**CLEC3B Tetranectin in Bos taurus**

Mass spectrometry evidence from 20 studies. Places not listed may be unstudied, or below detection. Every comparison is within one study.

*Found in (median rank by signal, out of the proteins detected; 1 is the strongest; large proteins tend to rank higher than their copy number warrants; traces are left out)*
* blood serum	#55 of 400 (1 study)
* vitreous humor	#120 of 1200 (1 study)
* milk (Bos mutus with Bos taurus)	#90 of 410 (1 study)
* long bone	#45 of 90 (1 study)
* milk	#150 of 410 (2 studies, 140 to 170)
* kefir (microbial community with Bos taurus)	#160 of 390 (1 study)
* blood plasma	#130 of 220 (2 studies, 120 to 130)
* testis	#640 of 4400 (1 study)
* cottage cheese (microbial community with Bos taurus)	#310 of 700 (1 study)
* yogurt (microbial community with Bos taurus)	#290 of 580 (1 study)
* corpus luteum	#560 of 1700 (1 study)
* submandibular gland	#950 of 3100 (1 study)
* rumen epithelium	#1200 of 3000 (1 study)
* Brie cheese (microbial community with Bos taurus)	#910 of 1400 (1 study)
* anterior pituitary	#1800 of 3800 (1 study)
* kidney	#2400 of 5200 (1 study)
* arcuate nucleus	#2300 of 4300 (1 study)

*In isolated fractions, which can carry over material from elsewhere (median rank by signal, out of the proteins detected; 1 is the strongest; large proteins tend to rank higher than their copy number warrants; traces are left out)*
* bone, guanidine HCl extract	#44 of 620 (1 study)
* bone, hydroxylamine extract	#39 of 410 (1 study)
* blood serum, filter-retained particles	#120 of 1100 (1 study)
* milk, extracellular vesicles	#80 of 490 (1 study)
* bone, hydroxylamine extract of residue	#74 of 290 (1 study)
* ovarian medulla, decellularized extracellular matrix	#240 of 2200 (1 study)
* ovarian cortex, decellularized extracellular matrix	#260 of 1900 (1 study)
* fetal bovine serum, small extracellular vesicles	#190 of 800 (1 study)
* endometrium, decellularized extracellular matrix	#500 of 1900 (1 study)
* oviduct, decellularized extracellular matrix	#610 of 2500 (1 study)

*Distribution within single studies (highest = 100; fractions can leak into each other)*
* ovarian medulla decellularized extracellular matrix 100, ovarian cortex decellularized extracellular matrix 62, oviduct decellularized extracellular matrix 28, endometrium decellularized extracellular matrix 28

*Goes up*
* culture medium of knee articular cartilage explants from 1-2-week-old calves; mechanical injury vs uninjured: 1.9x (n=3)

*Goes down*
* culture medium of knee articular cartilage explants from 1-2-week-old calves; TNFα/IL-6/sIL-6R cytokines vs untreated: 2.2x (n=3)
* small extracellular vesicles isolated by ultracentrifugation from foetal bovine serum; heat inactivation after EV depletion vs no heat inactivation: 3x (n=3)
* small extracellular vesicles isolated by ultracentrifugation from foetal bovine serum; heat inactivation after EV depletion vs heat inactivation before EV depletion: 3.9x (n=3)